## Caenorhabditis elegans Mediator of RNA polymerase II transcription subunit 22 (mdt-22) [Q23679]

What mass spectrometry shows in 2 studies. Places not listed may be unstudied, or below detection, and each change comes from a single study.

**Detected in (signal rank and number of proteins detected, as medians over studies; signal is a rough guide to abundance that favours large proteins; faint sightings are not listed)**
young adult	rank 3800 of 5400 (1 study)

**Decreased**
added Sip1 vs no added chaperone — insoluble fraction of lysate from non-synchronized hsp-17 deletion Caenorhabditis elegans heated at 37 °C — 1.6-fold (n=4)
cisplatin (300 ug/ml, 6 h) vs untreated — 1-day-old adult Caenorhabditis elegans wild-type worms — 2.6-fold (n=4)